**PBL1 Probable serine/threonine-protein kinase PBL1, Arabidopsis thaliana**

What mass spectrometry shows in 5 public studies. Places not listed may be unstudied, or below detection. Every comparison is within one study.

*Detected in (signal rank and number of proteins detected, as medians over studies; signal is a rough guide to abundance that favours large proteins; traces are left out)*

shoot [no. 2200 of 3700 (1 study)]
root [no. 3500 of 7600 (3 studies, 3000 to 5300)]
seedling [no. 3500 of 5600 (2 studies, 3400 to 3500)]

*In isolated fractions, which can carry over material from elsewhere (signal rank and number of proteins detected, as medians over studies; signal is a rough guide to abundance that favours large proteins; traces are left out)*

cultured cells, clathrin-coated vesicles [no. 1000 of 3400 (1 study)]